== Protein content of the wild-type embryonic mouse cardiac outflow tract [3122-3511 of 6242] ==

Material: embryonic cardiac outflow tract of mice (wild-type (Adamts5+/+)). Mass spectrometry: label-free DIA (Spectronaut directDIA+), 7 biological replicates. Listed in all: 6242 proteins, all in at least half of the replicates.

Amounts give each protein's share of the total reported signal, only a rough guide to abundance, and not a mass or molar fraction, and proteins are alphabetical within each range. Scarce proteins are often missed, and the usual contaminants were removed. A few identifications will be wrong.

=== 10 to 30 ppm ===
Gene	Accession	Name
Abcb10	Q9JI39	ATP-binding cassette sub-family B member 10, mitochondrial
Abcb7	Q61102	Iron-sulfur clusters transporter ABCB7, mitochondrial
Abcg2	Q7TMS5	Broad substrate specificity ATP-binding cassette transporter ABCG2
Abhd12	Q99LR1	Lysophosphatidylserine lipase ABHD12
Abraxas2	Q3TCJ1	BRISC complex subunit Abraxas 2
Acot9	Q9R0X4	Acyl-coenzyme A thioesterase 9, mitochondrial
Acss2	Q9QXG4	Acetyl-coenzyme A synthetase, cytoplasmic
Acyp2	P56375	Acylphosphatase-2
Adam9	Q61072	Disintegrin and metalloproteinase domain-containing protein 9
Adissp	Q9D1K7	Adipose-secreted signaling protein
Adprs	Q8CG72	ADP-ribosylhydrolase ARH3
Afg3l1	Q920A7	Mitochondrial inner membrane m-AAA protease component AFG3L1
Agfg1	Q8K2K6	Arf-GAP domain and FG repeat-containing protein 1
Agpat4	Q8K4X7	1-acyl-sn-glycerol-3-phosphate acyltransferase delta
Ahsa2	Q8N9S3	Activator of 90 kDa heat shock protein ATPase homolog 2
Ahsg	P29699	Alpha-2-HS-glycoprotein
Aig1	Q9D8B1	Androgen-induced gene 1 protein
Akap9	Q70FJ1	A-kinase anchor protein 9
Akt1s1	Q9D1F4	Proline-rich AKT1 substrate 1
Akt2	Q60823	RAC-beta serine/threonine-protein kinase
Aldh16a1	Q571I9	Aldehyde dehydrogenase family 16 member A1
Aldh1a2	Q62148	Retinal dehydrogenase 2
Aldoc	P05063	Fructose-bisphosphate aldolase C
Alg11	Q3TZM9	GDP-Man:Man(3)GlcNAc(2)-PP-Dol alpha-1,2-mannosyltransferase
Alkbh5	Q3TSG4	RNA demethylase ALKBH5
Alpk3	Q924C5	Alpha-protein kinase 3
Anapc5	Q8BTZ4	Anaphase-promoting complex subunit 5
Ank2	Q8C8R3	Ankyrin-2
Ankrd13a	Q80UP5	Ankyrin repeat domain-containing protein 13A
Apbb1ip	Q8R5A3	Amyloid beta A4 precursor protein-binding family B member 1-interacting protein
Arhgap17	Q3UIA2	Rho GTPase-activating protein 17
Arhgef40	Q3UPH7	Rho guanine nucleotide exchange factor 40
Arid2	E9Q7E2	AT-rich interactive domain-containing protein 2
Arl8b	Q9CQW2	ADP-ribosylation factor-like protein 8B
Armc6	Q8BNU0	Armadillo repeat-containing protein 6
Asap2	Q7SIG6	Arf-GAP with SH3 domain, ANK repeat and PH domain-containing protein 2
Ascc3	E9PZJ8	Activating signal cointegrator 1 complex subunit 3
Atad2	Q8CDM1	ATPase family AAA domain-containing protein 2
Ate1	Q9Z2A5	Arginyl-tRNA--protein transferase 1
Atp2c1	Q80XR2	Calcium-transporting ATPase type 2C member 1
Atp6v1d	P57746	V-type proton ATPase subunit D
Atp6v1f	Q9D1K2	V-type proton ATPase subunit F
Atpaf1	Q811I0	ATP synthase mitochondrial F1 complex assembly factor 1
Atpaf2	Q91YY4	ATP synthase mitochondrial F1 complex assembly factor 2
Atxn7l3b	Q3UD01	Ataxin-7-like protein 3B
Bcas2	Q9D287	Pre-mRNA-splicing factor SPF27
Bche	Q03311	Cholinesterase
Bckdk	O55028	Branched-chain alpha-ketoacid dehydrogenase kinase
Bdh1	Q80XN0	D-beta-hydroxybutyrate dehydrogenase, mitochondrial
Brcc3	P46737	Lys-63-specific deubiquitinase BRCC36
Brd4	Q9ESU6	Bromodomain-containing protein 4
Brix1	Q9DCA5	Ribosome biogenesis protein BRX1 homolog
Casc3	Q8K3W3	Protein CASC3
Cask	O70589	Peripheral plasma membrane protein CASK
Casp8	O89110	Caspase-8
Cbr4	Q91VT4	3-oxoacyl-[acyl-carrier-protein] reductase
Ccdc102a	Q3TMW1	Coiled-coil domain-containing protein 102A
Ccdc43	Q9CR29	Coiled-coil domain-containing protein 43
Ccdc51	Q3URS9	Mitochondrial potassium channel
Ccnk	O88874	Cyclin-K
Ccs	Q9WU84	Copper chaperone for superoxide dismutase
Cd38	P56528	ADP-ribosyl cyclase/cyclic ADP-ribose hydrolase 1
Cd99l2	Q8BIF0	CD99 antigen-like protein 2
Cda	P56389	Cytidine deaminase
Cdc123	Q8CII2	Translation initiation factor eIF2 assembly protein
Cdc26	Q99JP4	Anaphase-promoting complex subunit CDC26
Cdc40	Q9DC48	Pre-mRNA-processing factor 17
Cdc42ep1	Q91W92	Cdc42 effector protein 1
Cdh5	P55284	Cadherin-5
Cdkn2aip	Q8BI72	CDKN2A-interacting protein
Chd8	Q09XV5	Chromodomain-helicase-DNA-binding protein 8
Chlsn	Q9CXL3	Cholesin
Chmp7	Q8R1T1	Charged multivesicular body protein 7
Clpb	Q60649	Mitochondrial disaggregase
Cnot7	Q60809	CCR4-NOT transcription complex subunit 7
Cnpy4	Q8BQ47	Protein canopy homolog 4
Col15a1	O35206	Collagen alpha-1(XV) chain
Commd6	Q3V4B5	COMM domain-containing protein 6
Coro6	Q920M5	Coronin-6
Cpsf3	Q9QXK7	Cleavage and polyadenylation specificity factor subunit 3
Crot	Q9DC50	Peroxisomal carnitine O-octanoyltransferase
Csnk1e	Q9JMK2	Casein kinase I isoform epsilon
Cst3	P21460	Cystatin-C
Cstf2t	Q8C7E9	Cleavage stimulation factor subunit 2 tau variant
Ctcf	Q61164	Transcriptional repressor CTCF
Ctdspl2	Q8BG15	CTD small phosphatase-like protein 2
Ctr9	Q62018	RNA polymerase-associated protein CTR9 homolog
Cyb5r1	Q9DB73	NADH-cytochrome b5 reductase 1
Cyria	Q8BHZ0	CYFIP-related Rac1 interactor A
Dab2ip	Q3UHC7	Disabled homolog 2-interacting protein
Dclk1	Q9JLM8	Serine/threonine-protein kinase DCLK1
Dctn5	Q9QZB9	Dynactin subunit 5
Dctpp1	Q9QY93	dCTP pyrophosphatase 1
Dennd10	Q9D8N2	DENN domain-containing protein 10
Dera	Q91YP3	Deoxyribose-phosphate aldolase
Dffa	O54786	DNA fragmentation factor subunit alpha
Dgat1	Q9Z2A7	Diacylglycerol O-acyltransferase 1
Dgkz	Q80UP3	Diacylglycerol kinase zeta
Dhodh	O35435	Dihydroorotate dehydrogenase (quinone), mitochondrial
Dicer1	Q8R418	Endoribonuclease Dicer
Dido1	Q8C9B9	Death-inducer obliterator 1
Dipk2a	Q3USZ8	Divergent protein kinase domain 2A
Dis3l2	Q8CI75	DIS3-like exonuclease 2
Dlg2	Q91XM9	Disks large homolog 2
Dlk1	Q09163	Protein delta homolog 1
Dnajc1	Q61712	DnaJ homolog subfamily C member 1
Dock11	A2AF47	Dedicator of cytokinesis protein 11
Dock6	Q8VDR9	Dedicator of cytokinesis protein 6
Dpf2	Q61103	Zinc finger protein ubi-d4
Dpy19l1	A6X919	Protein C-mannosyl-transferase DPY19L1
Dtd1	Q9DD18	D-aminoacyl-tRNA deacylase 1
Dysf	Q9ESD7	Dysferlin
Ebna1bp2	Q9D903	Probable rRNA-processing protein EBP2
Ebp	P70245	3-beta-hydroxysteroid-Delta(8),Delta(7)-isomerase
Ecsit	Q9QZH6	Evolutionarily conserved signaling intermediate in Toll pathway, mitochondrial
Edem3	Q2HXL6	ER degradation-enhancing alpha-mannosidase-like protein 3
Eef1e1	Q9D1M4	Eukaryotic translation elongation factor 1 epsilon-1
Efnb1	P52795	Ephrin-B1
Ehmt2	Q9Z148	Histone-lysine N-methyltransferase EHMT2
Elp4	Q9ER73	Elongator complex protein 4
Elp5	Q99L85	Elongator complex protein 5
Endod1	Q8C522	Endonuclease domain-containing 1 protein
Eogt	Q8BYW9	EGF domain-specific O-linked N-acetylglucosamine transferase
Epb41	P48193	Protein 4.1
Epn2	Q8CHU3	Epsin-2
Eps15	P42567	Epidermal growth factor receptor substrate 15
Erbb2	P70424	Receptor tyrosine-protein kinase erbB-2
Eri3	Q8C460	ERI1 exoribonuclease 3
Evl	P70429	Ena/VASP-like protein
Exoc1	Q8R3S6	Exocyst complex component 1
Exosc2	Q8VBV3	Exosome complex component RRP4
Fam120c	Q8C3F2	Constitutive coactivator of PPAR-gamma-like protein 2
Fam210a	Q8BGY7	Protein FAM210A
Fam50a	Q9WV03	Protein FAM50A
Fam91a1	Q3UVG3	Protein FAM91A1
Fbxo30	Q8BJL1	F-box only protein 30
Fcho2	Q3UQN2	F-BAR domain only protein 2
Fcsk	Q7TMC8	L-fucose kinase
Fdxr	Q61578	NADPH:adrenodoxin oxidoreductase, mitochondrial
Fermt3	Q8K1B8	Fermitin family homolog 3
Fhod1	Q6P9Q4	FH1/FH2 domain-containing protein 1
Fitm2	P59266	Acyl-coenzyme A diphosphatase FITM2
Fmc1	Q9CR13	Protein FMC1 homolog
Fnbp1l	Q8K012	Formin-binding protein 1-like
Foxk1	P42128	Forkhead box protein K1
Frmpd1	A2AKB4	FERM and PDZ domain-containing protein 1
Ftsj3	Q9DBE9	pre-rRNA 2'-O-ribose RNA methyltransferase FTSJ3
Fut8	Q9WTS2	Alpha-(1,6)-fucosyltransferase
Gak	Q99KY4	Cyclin-G-associated kinase
Gap43	P06837	Neuromodulin
Gatd1	Q8BFQ8	Glutamine amidotransferase-like class 1 domain-containing protein 1
Gclm	O09172	Glutamate--cysteine ligase regulatory subunit
Get1	Q8K0D7	Guided entry of tail-anchored proteins factor 1
Gga3	Q8BMI3	ADP-ribosylation factor-binding protein GGA3
Ggps1	Q9WTN0	Geranylgeranyl pyrophosphate synthase
Gigyf2	Q6Y7W8	GRB10-interacting GYF protein 2
Gimap4	Q99JY3	GTPase IMAP family member 4
Git2	Q9JLQ2	ARF GTPase-activating protein GIT2
Gja1	P23242	Gap junction alpha-1 protein
Gmds	Q8K0C9	GDP-mannose 4,6 dehydratase
Gna13	P27601	Guanine nucleotide-binding protein subunit alpha-13
Gng11	P61953	Guanine nucleotide-binding protein G(I)/G(S)/G(O) subunit gamma-11
Gpd1l	Q3ULJ0	Glycerol-3-phosphate dehydrogenase 1-like protein
Grwd1	Q810D6	Glutamate-rich WD repeat-containing protein 1
Gstz1	Q9WVL0	Maleylacetoacetate isomerase
Gtf2a1	Q99PM3	Transcription initiation factor IIA subunit 1
Gtf2b	P62915	Transcription initiation factor IIB
Hagh	Q99KB8	Hydroxyacylglutathione hydrolase, mitochondrial
Hdac6	Q9Z2V5	Protein deacetylase HDAC6
Hddc2	Q3SXD3	5'-deoxynucleotidase HDDC2
Heatr3	Q8BQM4	HEAT repeat-containing protein 3
Hirip3	Q8BLH7	HIRA-interacting protein 3
Homer3	Q99JP6	Homer protein homolog 3
Hook3	Q8BUK6	Protein Hook homolog 3
Hs1bp3	Q3TC93	HCLS1-binding protein 3
Hypk	Q9CR41	Huntingtin-interacting protein K
Imp3	Q921Y2	U3 small nucleolar ribonucleoprotein protein IMP3
Ints11	Q9CWS4	Integrator complex subunit 11
Ints3	Q7TPD0	Integrator complex subunit 3
Ints7	Q7TQK1	Integrator complex subunit 7
Irgq	Q8VIM9	Immunity-related GTPase family Q protein
Itga3	Q62470	Integrin alpha-3
Itsn1	Q9Z0R4	Intersectin-1
Jmy	Q9QXM1	Junction-mediating and -regulatory protein
Katnb1	Q8BG40	Katanin p80 WD40 repeat-containing subunit B1
Kct2	Q8K201	Keratinocyte-associated transmembrane protein 2
Kdelr1	Q99JH8	ER lumen protein-retaining receptor 1
Khdc4	Q3TCX3	KH homology domain-containing protein 4
Khdrbs3	Q9R226	KH domain-containing, RNA-binding, signal transduction-associated protein 3
Kif13a	Q9EQW7	Kinesin-like protein KIF13A
Lage3	Q9CR70	EKC/KEOPS complex subunit Lage3
Larp4b	Q6A0A2	La-related protein 4B
Ldah	Q8BVA5	Lipid droplet-associated hydrolase
Ldb1	P70662	LIM domain-binding protein 1
Lig3	P97386	DNA ligase 3
Limd1	Q9QXD8	LIM domain-containing protein 1
Lrrc57	Q9D1G5	Leucine-rich repeat-containing protein 57
Luzp1	Q8R4U7	Leucine zipper protein 1
Lyplal1	Q3UFF7	Lysophospholipase-like protein 1
Lyrm4	Q8K215	LYR motif-containing protein 4
Maco1	Q7TQE6	Macoilin
Man1a2	P39098	Mannosyl-oligosaccharide 1,2-alpha-mannosidase IB
Map1a	Q9QYR6	Microtubule-associated protein 1A
Map3k4	O08648	Mitogen-activated protein kinase kinase kinase 4
Max	P28574	Protein max
Maz	P56671	Myc-associated zinc finger protein
Mcts1	Q9DB27	Malignant T-cell-amplified sequence 1
Meaf6	Q2VPQ9	Chromatin modification-related protein MEAF6
Mecp2	Q9Z2D6	Methyl-CpG-binding protein 2
Mettl16	Q9CQG2	RNA N(6)-adenosine-methyltransferase METTL16
Mettl26	Q9DCS2	Methyltransferase-like 26
Mgst1	Q91VS7	Microsomal glutathione S-transferase 1
Mgst3	Q9CPU4	Glutathione S-transferase 3, mitochondrial
Mms19	Q9D071	MMS19 nucleotide excision repair protein homolog
Morc2a	Q69ZX6	ATPase MORC2A
Morf4l2	Q9R0Q4	Mortality factor 4-like protein 2
Mrfap1	Q9CQL7	MORF4 family-associated protein 1
Mrpl3	Q99N95	Large ribosomal subunit protein uL3m
Mrpl38	Q8K2M0	Large ribosomal subunit protein mL38
Mrpl49	Q9CQ40	Large ribosomal subunit protein mL49
Mrps31	Q61733	Small ribosomal subunit protein mS31
Mrtfb	P59759	Myocardin-related transcription factor B
Msmo1	Q9CRA4	Methylsterol monooxygenase 1
Mtatp6	P00848	ATP synthase F(0) complex subunit a
Mtf2	Q02395	Metal-response element-binding transcription factor 2
Mtor	Q9JLN9	Serine/threonine-protein kinase mTOR
Mtres1	Q9CQF4	Mitochondrial transcription rescue factor 1
Myo9b	Q9QY06	Unconventional myosin-IXb
Naa10	Q9QY36	N-alpha-acetyltransferase 10
Naa40	Q8VE10	N-alpha-acetyltransferase 40
Nampt	Q99KQ4	Nicotinamide phosphoribosyltransferase
Ncaph	Q8C156	Condensin complex subunit 2
Ndrg1	Q62433	Protein NDRG1
Ndufaf3	Q9JKL4	NADH dehydrogenase [ubiquinone] 1 alpha subcomplex assembly factor 3
Ndufaf7	Q9CWG8	Protein arginine methyltransferase NDUFAF7, mitochondrial
Necap2	Q9D1J1	Adaptin ear-binding coat-associated protein 2
Nemf	Q8CCP0	Ribosome quality control complex subunit NEMF
Nfic	P70255	Nuclear factor 1 C-type
Nfkb1	P25799	Nuclear factor NF-kappa-B p105 subunit
Nherf1	P70441	Na(+)/H(+) exchange regulatory cofactor NHE-RF1
Nip7	Q9CXK8	60S ribosome subunit biogenesis protein NIP7 homolog
Nmt2	O70311	Glycylpeptide N-tetradecanoyltransferase 2
Nos3	P70313	Nitric oxide synthase 3
Nrk	Q9R0G8	Nik-related protein kinase
Nubp1	Q9R060	Cytosolic Fe-S cluster assembly factor NUBP1
Nucb2	P81117	Nucleobindin-2
Nudcd1	Q6PIP5	NudC domain-containing protein 1
Ogn	Q62000	Mimecan
Opa3	Q505D7	Optic atrophy 3 protein homolog
Otud6b	Q8K2H2	Deubiquitinase OTUD6B
P10404	P10404	MLV-related proviral Env polyprotein
Pals1	Q9JLB2	Protein PALS1
Parg	O88622	Poly(ADP-ribose) glycohydrolase
Pbx3	O35317	Pre-B-cell leukemia transcription factor 3
Pcbd2	Q9CZL5	Pterin-4-alpha-carbinolamine dehydratase 2
Pcdhga4	Q91XY4	Protocadherin gamma-A4
Pcm1	Q9R0L6	Pericentriolar material 1 protein
Pdcl	Q9DBX2	Phosducin-like protein
Pde3a	Q9Z0X4	cGMP-inhibited 3',5'-cyclic phosphodiesterase 3A
Phf6	Q9D4J7	PHD finger protein 6
Phkb	Q7TSH2	Phosphorylase b kinase regulatory subunit beta
Pi4k2a	Q2TBE6	Phosphatidylinositol 4-kinase type 2-alpha
Pih1d1	Q9CQJ2	PIH1 domain-containing protein 1
Pik3c3	Q6PF93	Phosphatidylinositol 3-kinase catalytic subunit type 3
Pik3r4	Q8VD65	Phosphoinositide 3-kinase regulatory subunit 4
Pkn1	P70268	Serine/threonine-protein kinase N1
Pla2g12a	Q9EPR2	Group XIIA secretory phospholipase A2
Plcb3	P51432	1-phosphatidylinositol 4,5-bisphosphate phosphodiesterase beta-3
Plcd1	Q8R3B1	1-phosphatidylinositol 4,5-bisphosphate phosphodiesterase delta-1
Plg	P20918	Plasminogen
Plgrkt	Q9D3P8	Plasminogen receptor (KT)
Pnpt1	Q8K1R3	Polyribonucleotide nucleotidyltransferase 1, mitochondrial
Pold2	O35654	DNA polymerase delta subunit 2
Polr2g	P62488	DNA-directed RNA polymerase II subunit RPB7
Ppfibp1	Q8C8U0	Liprin-beta-1
Pphln1	Q8K2H1	Periphilin-1
Ppp1r13l	Q5I1X5	RelA-associated inhibitor
Ppp1r14c	Q8R4S0	Protein phosphatase 1 regulatory subunit 14C
Ppp1r1a	Q9ERT9	Protein phosphatase 1 regulatory subunit 1A
Ppp1r8	Q8R3G1	Nuclear inhibitor of protein phosphatase 1
Ppp1r9b	Q6R891	Neurabin-2
Ppt2	O35448	Lysosomal thioesterase PPT2
Prkab2	Q6PAM0	5'-AMP-activated protein kinase subunit beta-2
Prnp	P04925	Major prion protein
Psmf1	Q8BHL8	Proteasome inhibitor PI31 subunit
Ptpn2	Q06180	Tyrosine-protein phosphatase non-receptor type 2
Pum1	Q80U78	Pumilio homolog 1
Pum2	Q80U58	Pumilio homolog 2
Pura	P42669	Transcriptional activator protein Pur-alpha
Pus7	Q91VU7	Pseudouridylate synthase 7 homolog
Q9D937	Q9D937	Uncharacterized protein C11orf98 homolog
Rab34	Q64008	Ras-related protein Rab-34
Rab35	Q6PHN9	Ras-related protein Rab-35
Rab3gap1	Q80UJ7	Rab3 GTPase-activating protein catalytic subunit
Rab8b	P61028	Ras-related protein Rab-8B
Rabif	Q91X96	Guanine nucleotide exchange factor MSS4
Racgap1	Q9WVM1	Rac GTPase-activating protein 1
Ralbp1	Q62172	RalA-binding protein 1
Rbfox2	Q8BP71	RNA binding protein fox-1 homolog 2
Rbpms2	Q8VC52	RNA-binding protein with multiple splicing 2
Rdh14	Q9ERI6	Retinol dehydrogenase 14
Reck	Q9Z0J1	Reversion-inducing cysteine-rich protein with Kazal motifs
Reps1	O54916	RalBP1-associated Eps domain-containing protein 1
Rhob	P62746	Rho-related GTP-binding protein RhoB
Rhot2	Q8JZN7	Mitochondrial Rho GTPase 2
Rnaseh2b	Q80ZV0	Ribonuclease H2 subunit B
Ror2	Q9Z138	Tyrosine-protein kinase transmembrane receptor ROR2
Rpap1	Q80TE0	RNA polymerase II-associated protein 1
Rpf2	Q9JJ80	Ribosome production factor 2 homolog
Rprd1a	Q8VDS4	Regulation of nuclear pre-mRNA domain-containing protein 1A
Rragd	Q7TT45	Ras-related GTP-binding protein D
Rrp12	Q6P5B0	RRP12-like protein
Rrp9	Q91WM3	U3 small nucleolar RNA-interacting protein 2
Safb2	Q80YR5	Scaffold attachment factor B2
Samd4a	Q8CBY1	Protein Smaug homolog 1
Scamp1	Q8K021	Secretory carrier-associated membrane protein 1
Selenbp1	P17563	Methanethiol oxidase
Septin10	Q8C650	Septin-10
Serpina6	Q06770	Corticosteroid-binding globulin
Setd2	E9Q5F9	Histone-lysine N-methyltransferase SETD2
Shank3	Q4ACU6	SH3 and multiple ankyrin repeat domains protein 3
Shoc2	O88520	Leucine-rich repeat protein SHOC-2
Slc30a7	Q9JKN1	Zinc transporter 7
Smarca1	Q6PGB8	SWI/SNF-related matrix-associated actin-dependent regulator of chromatin subfamily A member 1
Smdt1	Q9DB10	Essential MCU regulator, mitochondrial
Smim8	Q9CQQ0	Small integral membrane protein 8
Smpd4	Q6ZPR5	Sphingomyelin phosphodiesterase 4
Smyd5	Q3TYX3	Protein-lysine N-trimethyltransferase SMYD5
Snap47	Q8R570	Synaptosomal-associated protein 47
Snapin	Q9Z266	SNARE-associated protein Snapin
Snca	O55042	Alpha-synuclein
Sorcs2	Q9EPR5	VPS10 domain-containing receptor SorCS2
Spats2l	Q91WJ7	SPATS2-like protein
Spryd7	Q3TFQ1	SPRY domain-containing protein 7
Srpk1	O70551	SRSF protein kinase 1
Stam	P70297	Signal transducing adapter molecule 1
Stambp	Q9CQ26	STAM-binding protein
Stx17	Q9D0I4	Syntaxin-17
Suox	Q8R086	Sulfite oxidase, mitochondrial
Swi5	Q8K3D3	DNA repair protein SWI5 homolog
Tab1	Q8CF89	TGF-beta-activated kinase 1 and MAP3K7-binding protein 1
Tacc1	Q6Y685	Transforming acidic coiled-coil-containing protein 1
Tacc2	Q9JJG0	Transforming acidic coiled-coil-containing protein 2
Tcea3	P23881	Transcription elongation factor A protein 3
Tceal5	Q8CCT4	Transcription elongation factor A protein-like 5
Thoc5	Q8BKT7	THO complex subunit 5 homolog
Tigar	Q8BZA9	Fructose-2,6-bisphosphatase TIGAR
Timm21	Q8CCM6	Mitochondrial import inner membrane translocase subunit Tim21
Timm22	Q9CQ85	Mitochondrial import inner membrane translocase subunit Tim22
Timm8b	P62077	Mitochondrial import inner membrane translocase subunit Tim8 B
Tm9sf1	Q9DBU0	Transmembrane 9 superfamily member 1
Tmed3	Q78IS1	Transmembrane emp24 domain-containing protein 3
Tmem126b	Q9D1R1	Complex I assembly factor TMEM126B, mitochondrial
Tmem160	Q9D938	Transmembrane protein 160
Tmem201	A2A8U2	Transmembrane protein 201
Tmem70	Q921N7	Transmembrane protein 70, mitochondrial
Tmem9	Q9CR23	Proton-transporting V-type ATPase complex assembly regulator TMEM9
Tmem97	Q8VD00	Sigma intracellular receptor 2
Tppp3	Q9CRB6	Tubulin polymerization-promoting protein family member 3
Triobp	Q99KW3	TRIO and F-actin-binding protein
Trip6	Q9Z1Y4	Thyroid receptor-interacting protein 6
Trmt2a	Q8BNV1	tRNA (uracil-5-)-methyltransferase homolog A
Trnt1	Q8K1J6	CCA tRNA nucleotidyltransferase 1, mitochondrial
Tsc22d4	Q9EQN3	TSC22 domain family protein 4
Ttc28	Q80XJ3	Tetratricopeptide repeat protein 28
Tubb4a	Q9D6F9	Tubulin beta-4A chain
Tut7	Q5BLK4	Terminal uridylyltransferase 7
Txnl4a	P83877	Thioredoxin-like protein 4A
Txnrd2	Q9JLT4	Thioredoxin reductase 2, mitochondrial
Uap1l1	Q3TW96	UDP-N-acetylhexosamine pyrophosphorylase-like protein 1
Ubac2	Q8R1K1	Ubiquitin-associated domain-containing protein 2
Ube2g1	P62254	Ubiquitin-conjugating enzyme E2 G1
Ube2v2	Q9D2M8	Ubiquitin-conjugating enzyme E2 variant 2
Ube3c	Q80U95	Ubiquitin-protein ligase E3C
Ufsp2	Q99K23	Ufm1-specific protease 2
Use1	Q9CQ56	Vesicle transport protein USE1
Utp4	Q8R2N2	U3 small nucleolar RNA-associated protein 4 homolog
Vps11	Q91W86	Vacuolar protein sorting-associated protein 11 homolog
Vps18	Q8R307	Vacuolar protein sorting-associated protein 18 homolog
Vti1b	O88384	Vesicle transport through interaction with t-SNAREs homolog 1B
Washc4	Q3UMB9	WASH complex subunit 4
Wdr3	Q8BHB4	WD repeat-containing protein 3
Wdr6	Q99ME2	tRNA (34-2'-O)-methyltransferase regulator WDR6
Wtap	Q9ER69	Pre-mRNA-splicing regulator WTAP
Xpot	Q9CRT8	Exportin-T
Yap1	P46938	Transcriptional coactivator YAP1
Ythdf2	Q91YT7	YTH domain-containing family protein 2
Yy1	Q00899	Transcriptional repressor protein YY1
Zfand6	Q9DCH6	AN1-type zinc finger protein 6
Znf22	Q9ERU3	Zinc finger protein 22